## Drosophila melanogaster Trio, isoform A (trio) [Q7KVD1]

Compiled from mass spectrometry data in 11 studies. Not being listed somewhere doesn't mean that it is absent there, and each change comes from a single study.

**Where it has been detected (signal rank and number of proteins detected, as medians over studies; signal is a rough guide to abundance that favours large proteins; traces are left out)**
  S2R+ cells	rank 830 of 4200 (1 study)
  head	rank 1700 of 5300 (3 studies, 1500 to 2300)
  larva	rank 2800 of 5100 (2 studies, 2500 to 3100)
  prepupa	rank 3400 of 6900 (1 study)

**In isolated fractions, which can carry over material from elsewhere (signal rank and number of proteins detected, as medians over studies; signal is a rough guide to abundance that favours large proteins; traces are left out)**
  S2 cells, lipid droplets	rank 860 of 4100 (1 study)

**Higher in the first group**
  salm knockdown vs wild type, in indirect flight muscles of adult Drosophila melanogaster: 2.6-fold (n=2)

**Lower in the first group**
  P. entomophila infection (16 h) vs uninfected, in dissected guts of adult female Drosophila melanogaster: 2.1-fold (n=5)
  heterozygous atg2 mutation vs mtDNA mutator alone, in whole third instar Drosophila melanogaster larvae: 8-fold (n=4)

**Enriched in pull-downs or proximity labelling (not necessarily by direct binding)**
  MIM-Emerald pull-down vs yw control pull-down, in anti-GFP pull-downs from salivary glands of third instar Drosophila melanogaster larvae: 6.2-fold (n=4)
  Cmb:GFP with GFP nanobody-TurboID vs flies without Cmb:GFP, in streptavidin pull-downs from testes lysates of Drosophila expressing GFP nanobody-TurboID: quantified only in Cmb:GFP (n=3)